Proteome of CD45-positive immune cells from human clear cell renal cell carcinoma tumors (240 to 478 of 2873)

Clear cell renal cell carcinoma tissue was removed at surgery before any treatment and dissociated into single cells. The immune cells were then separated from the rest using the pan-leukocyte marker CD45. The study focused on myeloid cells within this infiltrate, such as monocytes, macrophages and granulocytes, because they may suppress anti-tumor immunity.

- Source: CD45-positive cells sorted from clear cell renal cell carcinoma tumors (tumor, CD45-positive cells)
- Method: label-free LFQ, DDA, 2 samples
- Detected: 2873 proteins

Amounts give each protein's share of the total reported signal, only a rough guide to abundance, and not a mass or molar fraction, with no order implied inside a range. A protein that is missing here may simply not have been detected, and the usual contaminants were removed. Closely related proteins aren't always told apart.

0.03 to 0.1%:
- ACADM (Medium-chain specific acyl-CoA dehydrogenase, mitochondrial) [P11310]
- ACLY (ATP-citrate synthase) [P53396]
- ACSL1 (Long-chain-fatty-acid--CoA ligase 1) [P33121]
- AHCY (Adenosylhomocysteinase) [P23526]
- AIF1 (Allograft inflammatory factor 1) [P55008]
- AIFM1 (Apoptosis-inducing factor 1, mitochondrial) [O95831]
- AK2 (Adenylate kinase 2, mitochondrial) [P54819]
- AKR1B1 (Aldo-keto reductase family 1 member B1) [P15121]
- ALDH1A1 (Aldehyde dehydrogenase 1A1) [P00352]
- ALDH9A1 (4-trimethylaminobutyraldehyde dehydrogenase) [P49189]
- ALOX5 (Polyunsaturated fatty acid 5-lipoxygenase) [P09917]
- ANK1 (Ankyrin-1) [P16157]
- ANXA11 (Annexin A11) [P50995]
- AP2B1 (AP-2 complex subunit beta) [P63010]
- APOA2 (Apolipoprotein A-II) [P02652]
- APOC3 (Apolipoprotein C-III) [P02656]
- ARF1/ARF3 (ADP-ribosylation factor 1) [P84077]
- ARHGAP1 (Rho GTPase-activating protein 1) [Q07960]
- ARHGDIA (Rho GDP-dissociation inhibitor 1) [P52565]
- ARL8B (ADP-ribosylation factor-like protein 8B) [Q9NVJ2]
- ARPC3 (Actin-related protein 2/3 complex subunit 3) [O15145]
- ARPC5 (Actin-related protein 2/3 complex subunit 5) [O15511]
- ASAH1 (Acid ceramidase) [Q13510]
- ATP1A1 (Sodium/potassium-transporting ATPase subunit alpha-1) [P05023]
- ATP2A2 (Sarcoplasmic/endoplasmic reticulum calcium ATPase 2) [P16615]
- ATP5PB (ATP synthase peripheral stalk subunit b, mitochondrial) [P24539]
- ATP5PD (ATP synthase peripheral stalk subunit d, mitochondrial) [O75947]
- ATP5PO (ATP synthase peripheral stalk subunit OSCP, mitochondrial) [P48047]
- ATP6V1A (V-type proton ATPase catalytic subunit A) [P38606]
- ATP6V1B2 (V-type proton ATPase subunit B, brain isoform) [P21281]
- BANF1 (Barrier-to-autointegration factor) [O75531]
- C4B (Complement C4-B) [P0C0L5]
- C6 (Complement component C6) [P13671]
- C7 (Complement component C7) [P10643]
- C8A (Complement component C8 alpha chain) [P07357]
- C8B (Complement component C8 beta chain) [P07358]
- CAND1 (Cullin-associated NEDD8-dissociated protein 1) [Q86VP6]
- CAPG (Macrophage-capping protein) [P40121]
- CAPZA1 (F-actin-capping protein subunit alpha-1) [P52907]
- CAVIN1 (Caveolae-associated protein 1) [Q6NZI2]
- CCT4 (T-complex protein 1 subunit delta) [P50991]
- CCT6A (T-complex protein 1 subunit zeta) [P40227]
- CCT7 (T-complex protein 1 subunit eta) [Q99832]
- CCT8 (T-complex protein 1 subunit theta) [P50990]
- CHMP4B (Charged multivesicular body protein 4b) [Q9H444]
- CNDP2 (Cytosolic non-specific dipeptidase) [Q96KP4]
- COPA (Coatomer subunit alpha) [P53621]
- COX4I1 (Cytochrome c oxidase subunit 4 isoform 1, mitochondrial) [P13073]
- COX5A (Cytochrome c oxidase subunit 5A, mitochondrial) [P20674]
- COX6B1 (Cytochrome c oxidase subunit 6B1) [P14854]
- CP (Ceruloplasmin) [P00450]
- CPNE3 (Copine-3) [O75131]
- CPVL (Probable serine carboxypeptidase CPVL) [Q9H3G5]
- CRYAB (Alpha-crystallin B chain) [P02511]
- CRYZ (Quinone oxidoreductase) [Q08257]
- CTSC (Dipeptidyl peptidase 1) [P53634]
- CTSZ (Cathepsin Z) [Q9UBR2]
- CYB5R3 (NADH-cytochrome b5 reductase 3) [P00387]
- CYCS (Cytochrome c) [P99999]
- DDOST (Dolichyl-diphosphooligosaccharide--protein glycosyltransferase 48 kDa subunit) [P39656]
- DDX17 (Probable ATP-dependent RNA helicase DDX17) [Q92841]
- DDX39B (Spliceosome RNA helicase DDX39B) [Q13838]
- DECR1 (2,4-dienoyl-CoA reductase [(3E)-enoyl-CoA-producing], mitochondrial) [Q16698]
- DLD (Dihydrolipoyl dehydrogenase, mitochondrial) [P09622]
- DLST (Dihydrolipoyllysine-residue succinyltransferase component of 2-oxoglutarate dehydrogenase complex, mitochondrial) [P36957]
- DOCK2 (Dedicator of cytokinesis protein 2) [Q92608]
- DPYSL2 (Dihydropyrimidinase-related protein 2) [Q16555]
- DYNC1H1 (Cytoplasmic dynein 1 heavy chain 1) [Q14204]
- DYSF (Dysferlin) [O75923]
- EEF1G (Elongation factor 1-gamma) [P26641]
- EFHD2 (EF-hand domain-containing protein D2) [Q96C19]
- EFTUD2 (116 kDa U5 small nuclear ribonucleoprotein component) [Q15029]
- EHD1 (EH domain-containing protein 1) [Q9H4M9]
- EIF4A1 (Eukaryotic initiation factor 4A-I) [P60842]
- EIF4A3 (Eukaryotic initiation factor 4A-III) [P38919]
- EIF5A/EIF5AL1/EIF5A2 (Eukaryotic translation initiation factor 5A-1) [P63241]
- EPX (Eosinophil peroxidase) [P11678]
- ERH (Enhancer of rudimentary homolog) [P84090]
- ERP29 (Endoplasmic reticulum resident protein 29) [P30040]
- ERP44 (Endoplasmic reticulum resident protein 44) [Q9BS26]
- ESD (S-formylglutathione hydrolase) [P10768]
- ETFA (Electron transfer flavoprotein subunit alpha, mitochondrial) [P13804]
- ETFB (Electron transfer flavoprotein subunit beta) [P38117]
- EZR (Ezrin) [P15311]
- F9 (Coagulation factor IX) [P00740]
- FBL (rRNA 2'-O-methyltransferase fibrillarin) [P22087]
- FH (Fumarate hydratase, mitochondrial) [P07954]
- FLOT1 (Flotillin-1) [O75955]
- FTL (Ferritin light chain) [P02792]
- GATD3 (Glutamine amidotransferase-like class 1 domain-containing protein 3, mitochondrial) [P0DPI2]
- GATM (Glycine amidinotransferase, mitochondrial) [P50440]
- GIMAP1 (GTPase IMAP family member 1) [Q8WWP7]
- GNB1 (Guanine nucleotide-binding protein G(I)/G(S)/G(T) subunit beta-1) [P62873]
- GPX1 (Glutathione peroxidase 1) [P07203]
- GRN (Progranulin) [P28799]
- GSTK1 (Glutathione S-transferase kappa 1) [Q9Y2Q3]
- GYG1 (Glycogenin-1) [P46976]
- H1-10 (Histone H1.10) [Q92522]
- H2AC21 (Histone H2A type 2-B) [Q8IUE6]
- H2AZ2/H2AZ1 (Histone H2A.V) [Q71UI9]
- HADH (Hydroxyacyl-coenzyme A dehydrogenase, mitochondrial) [Q16836]
- HEXB (Beta-hexosaminidase subunit beta) [P07686]
- HK1 (Hexokinase-1) [P19367]
- HLA-A (HLA class I histocompatibility antigen, A alpha chain) [P04439]
- HLA-B (HLA class I histocompatibility antigen, B alpha chain) [P01889]
- HLA-DMB (HLA class II histocompatibility antigen, DM beta chain) [P28068]
- HLA-DPA1 (HLA class II histocompatibility antigen, DP alpha 1 chain) [P20036]
- HMGB2 (High mobility group protein B2) [P26583]
- HMGN2/HMGN3 (Non-histone chromosomal protein HMG-17) [P05204]
- HNRNPR (Heterogeneous nuclear ribonucleoprotein R) [O43390]
- HSD17B10 (3-hydroxyacyl-CoA dehydrogenase type-2) [Q99714]
- HSD17B4 (Peroxisomal multifunctional enzyme type 2) [P51659]
- HSPB1 (Heat shock protein beta-1) [P04792]
- HSPE1 (10 kDa heat shock protein, mitochondrial) [P61604]
- HYOU1 (Hypoxia up-regulated protein 1) [Q9Y4L1]
- IFI16 (Gamma-interferon-inducible protein 16) [Q16666]
- IGHM (Immunoglobulin heavy constant mu) [P01871]
- IGLC3/IGLC2/IGLC6 (Immunoglobulin lambda constant 3) [P0DOY3]
- ILF3 (Interleukin enhancer-binding factor 3) [Q12906]
- IMMT (MICOS complex subunit MIC60) [Q16891]
- ITIH1 (Inter-alpha-trypsin inhibitor heavy chain H1) [P19827]
- ITIH4 (Inter-alpha-trypsin inhibitor heavy chain H4) [Q14624]
- IVD (Isovaleryl-CoA dehydrogenase, mitochondrial) [P26440]
- KCTD12 (BTB/POZ domain-containing protein KCTD12) [Q96CX2]
- KNG1 (Kininogen-1) [P01042]
- KPNB1 (Importin subunit beta-1) [Q14974]
- LAP3 (Cytosol aminopeptidase) [P28838]
- LASP1 (LIM and SH3 domain protein 1) [Q14847]
- LMAN1 (Protein ERGIC-53) [P49257]
- LRPPRC (Leucine-rich PPR motif-containing protein, mitochondrial) [P42704]
- LSP1 (Lymphocyte-specific protein 1) [P33241]
- MAOB (Amine oxidase [flavin-containing] B) [P27338]
- MAPRE1 (Microtubule-associated protein RP/EB family member 1) [Q15691]
- MARCKS (Myristoylated alanine-rich C-kinase substrate) [P29966]
- MATR3 (Matrin-3) [P43243]
- ME2 (NAD-dependent malic enzyme, mitochondrial) [P23368]
- MYO1C (Unconventional myosin-Ic) [O00159]
- NAPA (Alpha-soluble NSF attachment protein) [P54920]
- NCF4 (Neutrophil cytosol factor 4) [Q15080]
- NDUFS1 (NADH-ubiquinone oxidoreductase 75 kDa subunit, mitochondrial) [P28331]
- NIPSNAP3A (Protein NipSnap homolog 3A) [Q9UFN0]
- NNT (NAD(P) transhydrogenase, mitochondrial) [Q13423]
- OSTF1 (Osteoclast-stimulating factor 1) [Q92882]
- PADI2 (Protein-arginine deiminase type-2) [Q9Y2J8]
- PARK7 (Parkinson disease protein 7) [Q99497]
- PARP1 (Poly [ADP-ribose] polymerase 1) [P09874]
- PDHA1 (Pyruvate dehydrogenase E1 component subunit alpha, somatic form, mitochondrial) [P08559]
- PFKL (ATP-dependent 6-phosphofructokinase, liver type) [P17858]
- PGAM1 (Phosphoglycerate mutase 1) [P18669]
- PGLYRP1 (Peptidoglycan recognition protein 1) [O75594]
- PGM1 (Phosphoglucomutase-1) [P36871]
- PML (Protein PML) [P29590]
- PON1 (Serum paraoxonase/arylesterase 1) [P27169]
- PPA2 (Inorganic pyrophosphatase 2, mitochondrial) [Q9H2U2]
- PPP1CB (Serine/threonine-protein phosphatase PP1-beta catalytic subunit) [P62140]
- PPP2R1A (Serine/threonine-protein phosphatase 2A 65 kDa regulatory subunit A alpha isoform) [P30153]
- PRKDC (DNA-dependent protein kinase catalytic subunit) [P78527]
- PRPF19 (Pre-mRNA-processing factor 19) [Q9UMS4]
- PRPS1 (Ribose-phosphate pyrophosphokinase 1) [P60891]
- PSME1 (Proteasome activator complex subunit 1) [Q06323]
- PSME2 (Proteasome activator complex subunit 2) [Q9UL46]
- PTBP1 (Polypyrimidine tract-binding protein 1) [P26599]
- PTPN6 (Tyrosine-protein phosphatase non-receptor type 6) [P29350]
- RAB11B/RAB11A (Ras-related protein Rab-11B) [Q15907]
- RAB5C (Ras-related protein Rab-5C) [P51148]
- RAB6A/RAB6B (Ras-related protein Rab-6A) [P20340]
- RAB7A (Ras-related protein Rab-7a) [P51149]
- RACK1 (Small ribosomal subunit protein RACK1) [P63244]
- RALB (Ras-related protein Ral-B) [P11234]
- RALY (RNA-binding protein Raly) [Q9UKM9]
- RAP1A (Ras-related protein Rap-1A) [P62834]
- RBMX (RNA-binding motif protein, X chromosome) [P38159]
- RHOA/RHOC (Transforming protein RhoA) [P61586]
- RHOG (Rho-related GTP-binding protein RhoG) [P84095]
- RPL12 (Large ribosomal subunit protein uL11) [P30050]
- RPL15 (Large ribosomal subunit protein eL15) [P61313]
- RPL30 (Large ribosomal subunit protein eL30) [P62888]
- RPLP0/RPLP0P6 (Large ribosomal subunit protein uL10) [P05388]
- RPN2 (Dolichyl-diphosphooligosaccharide--protein glycosyltransferase subunit 2) [P04844]
- RPS3 (Small ribosomal subunit protein uS3) [P23396]
- RPS3A (Small ribosomal subunit protein eS1) [P61247]
- RPS4X (Small ribosomal subunit protein eS4, X isoform) [P62701]
- RTN4 (Reticulon-4) [Q9NQC3]
- S100A4 (Protein S100-A4) [P26447]
- S100P (Protein S100-P) [P25815]
- SCP2 (Sterol carrier protein 2) [P22307]
- SERPINB1 (Leukocyte elastase inhibitor) [P30740]
- SERPINH1 (Serpin H1) [P50454]
- SHMT2 (Serine hydroxymethyltransferase, mitochondrial) [P34897]
- SLC25A24 (Mitochondrial adenyl nucleotide antiporter SLC25A24) [Q6NUK1]
- SLC25A3 (Solute carrier family 25 member 3) [Q00325]
- SOD1 (Superoxide dismutase [Cu-Zn]) [P00441]
- SPTA1 (Spectrin alpha chain, erythrocytic 1) [P02549]
- SPTAN1 (Spectrin alpha chain, non-erythrocytic 1) [Q13813]
- SPTBN1 (Spectrin beta chain, non-erythrocytic 1) [Q01082]
- SPTLC2 (Serine palmitoyltransferase 2) [O15270]
- SRSF1 (Serine/arginine-rich splicing factor 1) [Q07955]
- SRSF3 (Serine/arginine-rich splicing factor 3) [P84103]
- SRSF7 (Serine/arginine-rich splicing factor 7) [Q16629]
- SUCLG2 (Succinate--CoA ligase [GDP-forming] subunit beta, mitochondrial) [Q96I99]
- SYK (Tyrosine-protein kinase SYK) [P43405]
- TAGLN2 (Transgelin-2) [P37802]
- TF (Serotransferrin) [P02787]
- TGM2 (Protein-glutamine gamma-glutamyltransferase 2) [P21980]
- TMED10 (Transmembrane emp24 domain-containing protein 10) [P49755]
- TMPO (Lamina-associated polypeptide 2, isoforms beta/gamma) [P42167]
- TPM4 (Tropomyosin alpha-4 chain) [P67936]
- TPSAB1/TPSB2 (Tryptase alpha/beta-1) [Q15661]
- TRIM28 (Transcription intermediary factor 1-beta) [Q13263]
- TTR (Transthyretin) [P02766]
- TXN (Thioredoxin) [P10599]
- TYMP (Thymidine phosphorylase) [P19971]
- UGGT1 (UDP-glucose:glycoprotein glucosyltransferase 1) [Q9NYU2]
- UGP2 (UTP--glucose-1-phosphate uridylyltransferase) [Q16851]
- UQCRB (Cytochrome b-c1 complex subunit 7) [P14927]
- UQCRH (Cytochrome b-c1 complex subunit 6, mitochondrial) [P07919]
- VASP (Vasodilator-stimulated phosphoprotein) [P50552]
- VAT1 (Synaptic vesicle membrane protein VAT-1 homolog) [Q99536]
- VDAC2 (Non-selective voltage-gated ion channel VDAC2) [P45880]
- VPS35 (Vacuolar protein sorting-associated protein 35) [Q96QK1]
- XRCC6 (X-ray repair cross-complementing protein 6) [P12956]
- YWHAB (14-3-3 protein beta/alpha) [P31946]
- YWHAG (14-3-3 protein gamma) [P61981]
- YWHAQ (14-3-3 protein theta) [P27348]

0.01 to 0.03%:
- AMPD3 (AMP deaminase 3) [Q01432]
- ATP5F1D (ATP synthase F(1) complex subunit delta, mitochondrial) [P30049]
- DNM2 (Dynamin-2) [P50570]
- MAPK1 (Mitogen-activated protein kinase 1) [P28482]
- MTPN (Myotrophin) [P58546]
- PA2G4 (Proliferation-associated protein 2G4) [Q9UQ80]
- PDCD6IP (Programmed cell death 6-interacting protein) [Q8WUM4]
- RPL7A (Large ribosomal subunit protein eL8) [P62424]
- RPS2 (Small ribosomal subunit protein uS5) [P15880]
- RPS8 (Small ribosomal subunit protein eS8) [P62241]
- SET/SETSIP (Protein SET) [Q01105]
- SFXN1 (Sideroflexin-1) [Q9H9B4]
- SNRPD2 (Small nuclear ribonucleoprotein Sm D2) [P62316]
- TBXAS1 (Thromboxane-A synthase) [P24557]
- UQCRFS1/UQCRFS1P1 (Cytochrome b-c1 complex subunit Rieske, mitochondrial) [P47985]